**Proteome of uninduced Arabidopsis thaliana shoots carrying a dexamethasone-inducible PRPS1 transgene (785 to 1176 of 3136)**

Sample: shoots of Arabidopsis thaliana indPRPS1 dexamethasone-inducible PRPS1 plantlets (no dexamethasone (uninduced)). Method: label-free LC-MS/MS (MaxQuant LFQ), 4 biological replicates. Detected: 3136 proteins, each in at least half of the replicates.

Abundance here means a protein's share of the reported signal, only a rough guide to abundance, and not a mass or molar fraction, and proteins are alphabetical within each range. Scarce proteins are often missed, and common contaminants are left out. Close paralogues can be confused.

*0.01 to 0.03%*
gene_name	accession	name
ABCI6	Q9CAF5	ABC transporter I family member 6, chloroplastic
ABCI8	Q9ZS97	Iron-sulfur cluster assembly SufBD family protein ABCI8, chloroplastic
ACCT2	Q8S4Y1	Acetyl-CoA acetyltransferase 2
ACO4	Q06588	1-aminocyclopropane-1-carboxylate oxidase 4
ACX1	O65202	Peroxisomal acyl-coenzyme A oxidase 1
AER	Q39172	NADPH-dependent oxidoreductase 2-alkenal reductase
AHASS1	Q93YZ7	Acetolactate synthase small subunit 1, chloroplastic
AIP1-2	Q9LV35	Actin-interacting protein 1-2
AKHSDH2	O81852	Bifunctional aspartokinase/homoserine dehydrogenase 2, chloroplastic
ALB3	Q8LBP4	Inner membrane protein ALBINO3, chloroplastic
ALDH3F1	Q70E96	Aldehyde dehydrogenase family 3 member F1
ALDH5F1	Q9SAK4	Succinate-semialdehyde dehydrogenase, mitochondrial
AMC4	O64517	Metacaspase-4
AOC2	Q9LS02	Allene oxide cyclase 2, chloroplastic
APR2	P92981	5'-adenylylsulfate reductase 2, chloroplastic
ARGAH2	Q9ZPF5	Arginase 2, chloroplastic/mitochondrial
ASNAP2	Q9SPE6	Alpha-soluble NSF attachment protein 2
AT1G01080	AT1G01080	RNA-binding (RRM/RBD/RNP motifs) family protein
At1g08110	Q8H0V3	Lactoylglutathione lyase
AT1G12230	AT1G12230	Aldolase superfamily protein
AT1G17100.1	AT1G17100.1	SOUL heme-binding family protein
At1g17220	Q9SHI1	Translation initiation factor IF-2, chloroplastic
AT1G18070	AT1G18070	Translation elongation factor EF1A/initiation factor IF2gamma family protein
At1g29470	Q6NPR7	Probable methyltransferase PMT24
At1g33170	Q9C884	Probable methyltransferase PMT18
At1g42960	AT1G42960	expressed protein localized to the inner membrane of the chloroplast.
AT1G48860.2	AT1G48860.2	RNA 3-terminal phosphate cyclase/enolpyruvate transferase, alpha/beta
At1g49750	AT1G49750	Leucine-rich repeat (LRR) family protein
AT1G52510	AT1G52510	alpha/beta-Hydrolases superfamily protein
At1g56110	AT1G56110	homolog of nucleolar protein NOP56
At1g58270	AT1G58270	TRAF-like family protein
At1g60710	Q93ZN2	Probable aldo-keto reductase 4
At1g62780	AT1G62780	unknown protein
AT1G63660	AT1G63660	GMP synthase (glutamine-hydrolyzing), putative / glutamine amidotransferase, putative
At1g66430	Q9C524	Probable fructokinase-6, chloroplastic
At1g72550	Q9SGE9	Phenylalanine--tRNA ligase beta subunit, cytoplasmic
At1g73230	Q9CAT7	Nascent polypeptide-associated complex subunit beta
AT1G74910.1	AT1G74910.1	ADP-glucose pyrophosphorylase family protein
At1g76160	AT1G76160	SKU5 similar 5
At1g80480	AT1G80480	plastid transcriptionally active 17
At2g14880	AT2G14880	SWIB/MDM2 domain superfamily protein
At2g19940	Q93Z70	Probable N-acetyl-gamma-glutamyl-phosphate reductase, chloroplastic
At2g20360	Q9SK66	NADH dehydrogenase [ubiquinone] 1 alpha subcomplex subunit 9, mitochondrial
At2g21160	P45434	Translocon-associated protein subunit alpha
AT2G21250	AT2G21250	NAD(P)-linked oxidoreductase superfamily protein
AT2G21385	AT2G21385	unknown protein
At2g27730	Q9ZUX4	Uncharacterized protein At2g27730, mitochondrial
At2g30620	P26569	Histone H1.2
At2g33210	Q8L7B5	Chaperonin CPN60-like 1, mitochondrial
AT2G34040	AT2G34040	Apoptosis inhibitory protein 5 (API5)
At2g34460	Q8H124	Uncharacterized protein At2g34460, chloroplastic
AT2G35040	AT2G35040	AICARFT/IMPCHase bienzyme family protein
At2g35410	AT2G35410	RNA-binding (RRM/RBD/RNP motifs) family protein
At2g40290	Q9SIZ2	Eukaryotic translation initiation factor 2 subunit alpha homolog
At2g40660	AT2G40660	Nucleic acid-binding, OB-fold-like protein
At2g43945	AT2G43945	unknown protein
At2g44050	O80575	6,7-dimethyl-8-ribityllumazine synthase, chloroplastic
At2g44640	AT2G44640	FUNCTIONS IN: molecular_function unknown
At3g02880	Q9M8T0	Probable inactive receptor kinase At3g02880
AT3G08030	AT3G08030	Protein of unknown function, DUF642
AT3G12050	AT3G12050	Aha1 domain-containing protein
At3g12390	Q9LHG9	Nascent polypeptide-associated complex subunit alpha-like protein 1
At3g13860	Q93ZM7	Chaperonin CPN60-like 2, mitochondrial
At3g23300	Q8H118	Probable methyltransferase PMT1
AT3G23600	AT3G23600	alpha/beta-Hydrolases superfamily protein
AT3G47800.1	AT3G47800.1	Galactose mutarotase-like superfamily protein
AT3G53990.1	AT3G53990.1	Adenine nucleotide alpha hydrolases-like superfamily protein
AT3G57890	AT3G57890	Tubulin binding cofactor C domain-containing protein
At3g59780	AT3G59780	Rhodanese/Cell cycle control phosphatase superfamily protein
AT3G61870	AT3G61870	unknown protein
AT3G63160.1	AT3G63160.1	FUNCTIONS IN: molecular_function unknown
At3g63540	P82658	Thylakoid lumenal 19 kDa protein, chloroplastic
At4g02580	O22769	NADH dehydrogenase [ubiquinone] flavoprotein 2, mitochondrial
At4g09670	Q9SZ83	Uncharacterized oxidoreductase At4g09670
At4g10320	F4JLM5	Isoleucine--tRNA ligase, cytoplasmic
At4g10480	Q9SZY1	Nascent polypeptide-associated complex subunit alpha-like protein 4
AT4G17100.1	AT4G17100.1	
At4g18030	Q94EJ6	Probable methyltransferase PMT14
AT4G22010.1	AT4G22010.1	SKU5 similar 4
AT4G22690	AT4G22690	cytochrome P450, family 706, subfamily A, polypeptide 1
At4g26910	Q8H107	Dihydrolipoyllysine-residue succinyltransferase component of 2-oxoglutarate dehydrogenase complex 2, mitochondrial
At4g28440	O49453	Uncharacterized protein At4g28440
At4g39970	Q680K2	Haloacid dehalogenase-like hydrolase domain-containing protein At4g39970
At5g02160	AT5G02160	unknown protein
AT5G08050.1	AT5G08050.1	Protein of unknown function (DUF1118)
At5g08300	P68209	Succinate--CoA ligase [ADP-forming] subunit alpha-1, mitochondrial
AT5G08540.1	AT5G08540.1	unknown protein
At5g10160	AT5G10160	Thioesterase superfamily protein
At5g10920	Q9LEU8	Argininosuccinate lyase, chloroplastic
AT5G13420.1	AT5G13420.1	Aldolase-type TIM barrel family protein
At5g13980	Q8LPJ3	Probable alpha-mannosidase At5g13980
AT5G14260	AT5G14260	Rubisco methyltransferase family protein
At5g19370	Q93WI0	Rhodanese-like/PpiC domain-containing protein 12, chloroplastic
AT5G20950	AT5G20950	Glycosyl hydrolase family protein
At5g24490	AT5G24490	30S ribosomal protein, putative
At5g24690	AT5G24690	Protein of unknown function (DUF3411)
AT5G25754	AT5G25754	RNA polymerase I-associated factor PAF67
At5g26710	O82462	Glutamate--tRNA ligase, cytoplasmic
At5g35170	Q8VYL1	Adenylate kinase 5, chloroplastic
At5g36230	AT5G36230	ARM repeat superfamily protein
At5g39570	Q9FKA5	Uncharacterized protein At5g39570
At5g43830	AT5G43830	Aluminium induced protein with YGL and LRDR motifs
At5g45170	AT5G45170	Haloacid dehalogenase-like hydrolase (HAD) superfamily protein
At5g52840	Q9FLX7	Probable NADH dehydrogenase [ubiquinone] 1 alpha subcomplex subunit 5, mitochondrial
ATP1	Q9LU63	Probable pterin-4-alpha-carbinolamine dehydratase, chloroplastic
ATP4	Q04613	ATP synthase protein MI25
BASS2	Q1EBV7	Sodium/pyruvate cotransporter BASS2, chloroplastic
BETAC-AD	O81742	Beta-adaptin-like protein C
BGLU44	Q9LV33	Beta-glucosidase 44
BXL1	Q9FGY1	Beta-D-xylosidase 1
CAD7	Q02971	Cinnamyl alcohol dehydrogenase 7
CAO	O22265	Signal recognition particle 43 kDa protein, chloroplastic
CAP1	O65902	Cyclase-associated protein 1
CARA	Q9LVW7	Carbamoyl phosphate synthase small chain, chloroplastic
CBR1	Q9ZNT1	NADH--cytochrome b5 reductase 1
CBSX2	Q9C5D0	CBS domain-containing protein CBSX2, chloroplastic
CBSX3	Q9LEV3	CBS domain-containing protein CBSX3, mitochondrial
CCD1	O65572	Carotenoid 9,10(9',10')-cleavage dioxygenase 1
CCH	O82089	Copper transport protein CCH
CEQORH	Q9SV68	Chloroplast envelope quinone oxidoreductase homolog
CGR2	Q9M2Y6	Probable pectin methylesterase CGR2
CGS1	P55217	Cystathionine gamma-synthase 1, chloroplastic
CHC2	Q0WLB5	Clathrin heavy chain 2
CHLG	Q38833	Chlorophyll synthase, chloroplastic
CLB	Q9LEX1	Calcium-dependent lipid-binding protein
CLMP1	O48802	Protein CLMP1
CLPB3	Q9LF37	Chaperone protein ClpB3, chloroplastic
CLPC2	Q9SXJ7	Chaperone protein ClpC2, chloroplastic
CLPP4	Q94B60	ATP-dependent Clp protease proteolytic subunit 4, chloroplastic
CLPP6	Q9SAA2	ATP-dependent Clp protease proteolytic subunit 6, chloroplastic
CLPR1	Q9XJ35	ATP-dependent Clp protease proteolytic subunit-related protein 1, chloroplastic
CLPR3	Q8L770	ATP-dependent Clp protease proteolytic subunit-related protein 3, chloroplastic
CLPR4	Q8LB10	ATP-dependent Clp protease proteolytic subunit-related protein 4, chloroplastic
CLPT2	Q8GW78	ATP-dependent Clp protease ATP-binding subunit CLPT2, chloroplastic
CORI3	Q9SUR6	Cystine lyase CORI3
COX6B-1	Q9S7L9	Cytochrome c oxidase subunit 6b-1
CP31B	Q9FGS0	RNA-binding protein CP31B, chloroplastic
CSP2	Q41188	Cold shock protein 2
CYC1-2	Q9FKS5	Cytochrome c1 2, heme protein, mitochondrial
CYP37	P82869	Peptidyl-prolyl cis-trans isomerase CYP37, chloroplastic
CYP83B1	O65782	Cytochrome P450 83B1
CYP97B3	O23365	Cytochrome P450 97B3, chloroplastic
CYT1	O22287	Mannose-1-phosphate guanylyltransferase 1
CYTB5-D	Q9ZWT2	Cytochrome B5 isoform D
DAPF	Q9LFG2	Diaminopimelate epimerase, chloroplastic
DEGP2	O82261	Protease Do-like 2, chloroplastic
DHQS	Q8VYV7	3-dehydroquinate synthase, chloroplastic
DIT2-1	Q9FMF7	Dicarboxylate transporter 2.1, chloroplastic
DRP1C	Q8LF21	Phragmoplastin DRP1C
DRP2B	Q9LQ55	Dynamin-2B
DVR	Q1H537	Divinyl chlorophyllide a 8-vinyl-reductase, chloroplastic
DXS	Q38854	1-deoxy-D-xylulose-5-phosphate synthase, chloroplastic
ECR	Q9M2U2	Very-long-chain enoyl-CoA reductase
EDD1	Q8L785	Glycine--tRNA ligase, chloroplastic/mitochondrial 2
EIF2B	Q41969	Eukaryotic translation initiation factor 2 subunit beta
EIF4A1	P41376	Eukaryotic initiation factor 4A-1
EIF4A3	Q94A52	Eukaryotic initiation factor 4A-III homolog
EMB1027	O23247	Arginine--tRNA ligase, chloroplastic/mitochondrial
EMB1144	P57720	Chorismate synthase, chloroplastic
EMB86	Q9FFC7	Alanine--tRNA ligase, chloroplastic/mitochondrial
ERD10	P42759	Dehydrin ERD10
FDH	Q570B4	3-ketoacyl-CoA synthase 10
FER1	Q39101	Ferritin-1, chloroplastic
FKBP16-3	O22870	Peptidyl-prolyl cis-trans isomerase FKBP16-3, chloroplastic
FKBP62	Q38931	Peptidyl-prolyl cis-trans isomerase FKBP62
FLA7	Q9SJ81	Fasciclin-like arabinogalactan protein 7
FLU	Q940U6	Protein FLUORESCENT IN BLUE LIGHT, chloroplastic
FMT	F4J5S1	Clustered mitochondria protein
FOLD2	Q9LHH7	Bifunctional protein FolD 2
FPS1	Q09152	Farnesyl pyrophosphate synthase 1, mitochondrial
FTRC	Q9SJ89	Ferredoxin-thioredoxin reductase catalytic chain, chloroplastic
FTSH1	Q39102	ATP-dependent zinc metalloprotease FTSH 1, chloroplastic
FTSH11	Q9FGM0	ATP-dependent zinc metalloprotease FTSH 11, chloroplastic/mitochondrial
FTSZ1	Q42545	Cell division protein FtsZ homolog 1, chloroplastic
FTSZ2-1	O82533	Cell division protein FtsZ homolog 2-1, chloroplastic
GATA	Q9LI77	Glutamyl-tRNA(Gln) amidotransferase subunit A, chloroplastic/mitochondrial
GATB	Q9FV81	Glutamyl-tRNA(Gln) amidotransferase subunit B, chloroplastic/mitochondrial
GDI1	Q96254	Guanosine nucleotide diphosphate dissociation inhibitor 1
GDPDL3	Q9SZ11	Glycerophosphodiester phosphodiesterase GDPDL3
GGAT2	Q9S7E9	Glutamate--glyoxylate aminotransferase 2
GGP1	Q9M0A7	Gamma-glutamyl peptidase 1
GLYR2	F4I907	Glyoxylate/succinic semialdehyde reductase 2, chloroplastic
GRXC2	Q9FNE2	Glutaredoxin-C2
GRXS16	Q8H7F6	Bifunctional monothiol glutaredoxin-S16, chloroplastic
GSH2	P46416	Glutathione synthetase, chloroplastic
GSTL3	Q9LZ06	Glutathione S-transferase L3
GSTU17	Q9FUS8	Glutathione S-transferase U17
GWD3	Q6ZY51	Phosphoglucan, water dikinase, chloroplastic
HCF101	Q6STH5	Fe-S cluster assembly factor HCF101, chloroplastic
HCF173	Q8W4D6	Protein HIGH CHLOROPHYLL FLUORESCENCE PHENOTYPE 173, chloroplastic
HHL1	Q8LDL0	Protein HHL1, chloroplastic
HIR3	Q9SRH6	Hypersensitive-induced response protein 3
HISN1B	Q8GSJ1	ATP phosphoribosyltransferase 2, chloroplastic
HISN4	Q9SZ30	Imidazole glycerol phosphate synthase hisHF, chloroplastic
HPR2	Q9CA90	Glyoxylate/hydroxypyruvate reductase A HPR2
HSP70-10	Q9LDZ0	Heat shock 70 kDa protein 10, mitochondrial
HXK1	Q42525	Hexokinase-1
IAR4	Q8H1Y0	Pyruvate dehydrogenase E1 component subunit alpha-2, mitochondrial
IBI1	Q9M084	Aspartate--tRNA ligase 2, cytoplasmic
IDH1	Q8LFC0	Isocitrate dehydrogenase [NAD] regulatory subunit 1, mitochondrial
IDH5	Q945K7	Isocitrate dehydrogenase [NAD] catalytic subunit 5, mitochondrial
ISPF	Q9CAK8	2-C-methyl-D-erythritol 2,4-cyclodiphosphate synthase, chloroplastic
KAB1	O23016	Probable voltage-gated potassium channel subunit beta
KAS2	Q9C9P4	3-oxoacyl-[acyl-carrier-protein] synthase II, chloroplastic
KDSA1	Q9AV97	2-dehydro-3-deoxyphosphooctonate aldolase 1
KEA1	Q9ZTZ7	K(+) efflux antiporter 1, chloroplastic
LACS9	Q9CAP8	Long chain acyl-CoA synthetase 9, chloroplastic
LAP2	Q944P7	Leucine aminopeptidase 2, chloroplastic
LHCB1.3	P04778	Chlorophyll a-b binding protein 1, chloroplastic
LHCB4.3	Q9S7W1	Chlorophyll a-b binding protein CP29.3, chloroplastic
LIL3.1	Q9SYX1	Light-harvesting complex-like protein 3 isotype 1, chloroplastic
LLP	Q9LZF5	Lectin-like protein
LPA3	Q8H0W0	Protein LPA3
LTPG1	Q9C7F7	Non-specific lipid transfer protein GPI-anchored 1
MAP1B	Q9FV52	Methionine aminopeptidase 1B, chloroplastic
MAP65-1	Q9FLP0	65-kDa microtubule-associated protein 1
MDAR2	Q93WJ8	Monodehydroascorbate reductase 2
MES2	O80476	Methylesterase 2
MIRO1	Q8RXF8	Mitochondrial Rho GTPase 1
MPH1	Q9FL44	Protein MAINTENANCE OF PSII UNDER HIGH LIGHT 1
MSI4	O22607	WD-40 repeat-containing protein MSI4
MSRB2	Q9C5C8	Peptide methionine sulfoxide reductase B2, chloroplastic
NAD9	Q95748	NADH dehydrogenase [ubiquinone] iron-sulfur protein 3
NAI2	Q9LSB4	TSA1-like protein
ndhI	P56755	NAD(P)H-quinone oxidoreductase subunit I, chloroplastic
NTF2B	Q9C7F5	Nuclear transport factor 2B
NTR2	Q39242	Thioredoxin reductase 2
NUCL1	Q9FVQ1	Nucleolin 1
OST48	Q944K2	Dolichyl-diphosphooligosaccharide--protein glycosyltransferase 48 kDa subunit
OVA3	Q9FEA2	Glutamate--tRNA ligase, chloroplastic/mitochondrial
OVA6	Q9FYR6	Proline--tRNA ligase, chloroplastic/mitochondrial
P5CSA	P54887	Delta-1-pyrroline-5-carboxylate synthase A
P67	Q8GWE0	Pentatricopeptide repeat-containing protein At4g16390, chloroplastic
PAP1	O81439	Probable plastid-lipid-associated protein 1, chloroplastic
PAP26	Q949Y3	Bifunctional purple acid phosphatase 26
PAP4	Q9LU85	Probable plastid-lipid-associated protein 4, chloroplastic
PATL3	Q56Z59	Patellin-3
PBA1	Q8LD27	Proteasome subunit beta type-6
PBC1	Q9XI05	Proteasome subunit beta type-3-A
PBD2	O24633	Proteasome subunit beta type-2-B
PBE1/PBE2	O23717	Proteasome subunit beta type-5-A
PBF1	P42742	Proteasome subunit beta type-1
PBG1	Q7DLR9	Proteasome subunit beta type-4
PCNA2	Q9ZW35	Proliferating cell nuclear antigen 2
PDS	Q07356	15-cis-phytoene desaturase, chloroplastic/chromoplastic
PDX13	Q8L940	Pyridoxal 5'-phosphate synthase subunit PDX1.3
PER34	Q9SMU8	Peroxidase 34
PEX11D	O80845	Peroxisomal membrane protein 11D
PFP-BETA1	Q8W4M5	Pyrophosphate--fructose 6-phosphate 1-phosphotransferase subunit beta 1
PGDH2	O04130	D-3-phosphoglycerate dehydrogenase 2, chloroplastic
PGIC	P34795	Glucose-6-phosphate isomerase, cytosolic
PHB2	Q9ZNT7	Prohibitin-2, mitochondrial
PHOT2	P93025	Phototropin-2
PIP1.4	Q39196	Probable aquaporin PIP1-4
PLC2	Q39033	Phosphoinositide phospholipase C 2
PMDH1	O82399	Malate dehydrogenase 1, peroxisomal
PMM	O80840	Phosphomannomutase
PNSB2	Q94AQ8	Photosynthetic NDH subunit of subcomplex B 2, chloroplastic
PNSL5	Q9ASS6	Photosynthetic NDH subunit of lumenal location 5, chloroplastic
PP2A4	P48578	Serine/threonine-protein phosphatase PP2A-4 catalytic subunit
PPD6	Q9LXX5	PsbP domain-containing protein 6, chloroplastic
PPI1	O23144	Proton pump-interactor 1
PPOX1	P55826	Protoporphyrinogen oxidase 1, chloroplastic
PRF1	Q42449	Profilin-1
PRS4	Q680A5	Ribose-phosphate pyrophosphokinase 4
PRXIIB	Q9XEX2	Peroxiredoxin-2B
PRXIIF	Q9M7T0	Peroxiredoxin-2F, mitochondrial
PSAT1	Q96255	Phosphoserine aminotransferase 1, chloroplastic
QCR7-1	Q9SUU5	Cytochrome b-c1 complex subunit 7-1, mitochondrial
RABA1B	Q39222	Ras-related protein RABA1b
RABE1D	Q9LZD4	Ras-related protein RABE1d
RBG2	Q9SVM8	Glycine-rich RNA-binding protein 2, mitochondrial
RBP45B	Q9SAB3	Polyadenylate-binding protein RBP45B
RER4	Q94CJ5	Protein RETICULATA-RELATED 4, chloroplastic
RGGB	O23593	RGG repeats nuclear RNA binding protein B
RH11	Q8LA13	DEAD-box ATP-dependent RNA helicase 11
RH6	Q94BV4	DEAD-box ATP-dependent RNA helicase 6
RICE1	Q9SF21	Protein RISC-INTERACTING CLEARING 3'-5' EXORIBONUCLEASE 1
RP1	O49562	Pyruvate, phosphate dikinase regulatory protein 1, chloroplastic
RPL10C	Q93W22	Large ribosomal subunit protein uL16x
rpl20	P56794	Large ribosomal subunit protein bL20c
RPL28	O22795	Large ribosomal subunit protein bL28c
RPL35AB/RPL35AA	Q9FZH0	Large ribosomal subunit protein eL33z
RPL37C/RPL37B/RPL37A	Q8LEM8	Large ribosomal subunit protein eL37x
RPN10	P55034	26S proteasome non-ATPase regulatory subunit 4 homolog
RPN11	Q9LT08	26S proteasome non-ATPase regulatory subunit 14 homolog
RPN12A	Q9SGW3	26S proteasome non-ATPase regulatory subunit 8 homolog A
RPN3A	Q9LNU4	26S proteasome non-ATPase regulatory subunit 3 homolog A
RPN7	Q93Y35	26S proteasome non-ATPase regulatory subunit 6 homolog
RPN9A	Q8RWF0	26S proteasome non-ATPase regulatory subunit 13 homolog A
RPP2B	Q9SLF7	Large ribosomal subunit protein P2y
RPS10	Q9LK61	Small ribosomal subunit protein uS10c
rps11	P56802	Small ribosomal subunit protein uS11c
rps12-A	P62126	Small ribosomal subunit protein uS12cz/uS12cy
rps14	P56804	Small ribosomal subunit protein uS14c
RPS20B	Q9STY6	Small ribosomal subunit protein uS10y
RPS24B	Q8LC83	Small ribosomal subunit protein eS24y
RPS26B	Q8LPJ7	Small ribosomal subunit protein eS26z
RPS27D	Q8L953	Small ribosomal subunit protein eS27w
RPS29A	Q680P8	Small ribosomal subunit protein uS14z/uS14y/uS14x
RPS6A	O48549	Small ribosomal subunit protein eS6z
RPT2	Q682S0	Root phototropism protein 2
RPT4B	Q9MAK9	26S proteasome regulatory subunit S10B homolog B
RTNLB2	Q9SUT9	Reticulon-like protein B2
RTNLB3	Q9SH59	Reticulon-like protein B3
SAL1	Q42546	3'(2'),5'-bisphosphate nucleotidase 1
SBE2.2	Q9LZS3	1,4-alpha-glucan-branching enzyme 2-2, chloroplastic/amyloplastic
SDH1-1	O82663	Succinate dehydrogenase [ubiquinone] flavoprotein subunit 1, mitochondrial
SEC23F	Q8VXX0	Protein transport protein SEC23 F
SEC24A	Q9SFU0	Protein transport protein SEC24 A
SMT2	Q39227	24-methylenesterol C-methyltransferase 2
SOT16	Q9C9D0	Cytosolic sulfotransferase 16
SPP	Q9FIH8	Stromal processing peptidase, chloroplastic
SPP2	Q9SJ66	Probable sucrose-phosphatase 2
SQD1	O48917	UDP-sulfoquinovose synthase, chloroplastic
STIC2	O82230	Nucleoid-associated protein At2g24020, chloroplastic
STR1	O64530	Thiosulfate/3-mercaptopyruvate sulfurtransferase 1, mitochondrial
STR11	Q0WWT7	Rhodanese-like domain-containing protein 11, chloroplastic
SUR1	Q9SIV0	S-alkyl-thiohydroximate lyase SUR1
SYNC1	Q9SW96	Asparagine--tRNA ligase, cytoplasmic 1
TGH	Q8GXN9	G patch domain-containing protein TGH
TIF3D1	P56820	Eukaryotic translation initiation factor 3 subunit D
TIF3H1	Q9C5Z2	Eukaryotic translation initiation factor 3 subunit H
TIF3K1	Q9SZA3	Eukaryotic translation initiation factor 3 subunit K
TIL	Q9FGT8	Temperature-induced lipocalin-1
TL17	P81760	Thylakoid lumenal 17.4 kDa protein, chloroplastic
TMN9	Q9C5N2	Transmembrane 9 superfamily member 9
TOC33	O23680	Translocase of chloroplast 33, chloroplastic
TOM40-1	Q9LHE5	Mitochondrial import receptor subunit TOM40-1
TSB1/TSB2	P14671	Tryptophan synthase beta chain 1, chloroplastic
UBP12	Q9FPT1	Ubiquitin C-terminal hydrolase 12
UGP1	P57751	UTP--glucose-1-phosphate uridylyltransferase 1
UGT74B1	O48676	UDP-glycosyltransferase 74B1
UP3	Q9SIP1	Stress-response A/B barrel domain-containing protein UP3
UPP	Q9M336	Uracil phosphoribosyltransferase, chloroplastic
UXS3	Q9FIE8	UDP-glucuronic acid decarboxylase 3
VHA-F	Q9ZQX4	V-type proton ATPase subunit F
VLN3	O81645	Villin-3
WHY1	Q9M9S3	Single-stranded DNA-binding protein WHY1, chloroplastic
XYLA	Q9FKK7	Xylose isomerase
ZDS1	Q38893	Zeta-carotene desaturase, chloroplastic/chromoplastic
ZEP	Q9FGC7	Zeaxanthin epoxidase, chloroplastic

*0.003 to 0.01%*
gene	accession	protein_name
ACS	B9DGD6	Acetyl-coenzyme A synthetase, chloroplastic/glyoxysomal
AGP31	Q9FZA2	Non-classical arabinogalactan protein 31
AIM1	Q9ZPI6	Peroxisomal fatty acid beta-oxidation multifunctional protein AIM1
AKHSDH1	Q9SA18	Bifunctional aspartokinase/homoserine dehydrogenase 1, chloroplastic
ASE2	Q9STG9	Amidophosphoribosyltransferase 2, chloroplastic
AT1G03220.1	AT1G03220.1	Eukaryotic aspartyl protease family protein
At1g04040	AT1G04040	HAD superfamily, subfamily IIIB acid phosphatase
At1g22410	AT1G22410	Class-II DAHP synthetase family protein
At1g52670	AT1G52670	Single hybrid motif superfamily protein
At1g75280	P52577	Isoflavone reductase homolog P3
AT2G21620	AT2G21620	Adenine nucleotide alpha hydrolases-like superfamily protein
At2g31390	Q9SID0	Probable fructokinase-1
At3g17020	AT3G17020	Adenine nucleotide alpha hydrolases-like superfamily protein
AT3G52500.1	AT3G52500.1	Eukaryotic aspartyl protease family protein
At4g10300	AT4G10300	RmlC-like cupins superfamily protein
At5g11420	Q9LYE7	BIIDXI-like protein At5g11420
At5g46580	Q9LS25	Pentatricopeptide repeat-containing protein At5g46580, chloroplastic
At5g47030	Q96252	ATP synthase subunit delta', mitochondrial
CLPR2	Q9XJ36	ATP-dependent Clp protease proteolytic subunit-related protein 2, chloroplastic
CRR41	Q9C685	Protein CHLORORESPIRATORY REDUCTION 41, chloroplastic
CXE12	Q9SMN0	Probable carboxylesterase 12
CYP83A1	P48421	Cytochrome P450 83A1
FKBP16-4	Q9SR70	Peptidyl-prolyl cis-trans isomerase FKBP16-4, chloroplastic
GLB1	Q9ZST4	Nitrogen regulatory protein P-II homolog
GLN1-1	Q56WN1	Glutamine synthetase cytosolic isozyme 1-1
HSP70-17	F4JMJ1	Heat shock 70 kDa protein 17
HSP90-6	F4JFN3	Heat shock protein 90-6, mitochondrial
IMDH2	P93832	3-isopropylmalate dehydrogenase 2, chloroplastic
IMPA1	Q96321	Importin subunit alpha-1
KCR1	Q8L9C4	Very-long-chain 3-oxoacyl-CoA reductase 1
NAGK	Q9SCL7	Acetylglutamate kinase, chloroplastic
NIT3	P46010	Nitrilase 3
OVA2	Q8RXK8	Isoleucine--tRNA ligase, chloroplastic/mitochondrial
PNSL2	Q9XI73	Photosynthetic NDH subunit of lumenal location 2, chloroplastic
PP2AA2	Q38950	Serine/threonine-protein phosphatase 2A 65 kDa regulatory subunit A beta isoform
RAF1.2	Q9SR19	Rubisco accumulation factor 1.2, chloroplastic
RHD3	P93042	Protein ROOT HAIR DEFECTIVE 3
RPL7AB	Q9LZH9	Large ribosomal subunit protein eL8y
RPS11C	P42733	Small ribosomal subunit protein uS17x
RPS15D	Q9FY64	Small ribosomal subunit protein uS19x
RPS6	Q8VY91	Small ribosomal subunit protein bS6c
RTNLB1	Q9SUR3	Reticulon-like protein B1
SBT1.7	O65351	Subtilisin-like protease SBT1.7
SHM3	Q94JQ3	Serine hydroxymethyltransferase 3, chloroplastic
SPDSYN2	O48661	Spermidine synthase 2
SYNO	O48593	Asparagine--tRNA ligase, chloroplastic/mitochondrial
TMN2	Q940S0	Transmembrane 9 superfamily member 2
TPL/TPR1	Q94AI7	Protein TOPLESS
UCR1-1/UCR1-2	Q94JS0	Cytochrome b-c1 complex subunit Rieske-1, mitochondrial
YBEY	Q8L5Z4	Endoribonuclease YBEY, chloroplastic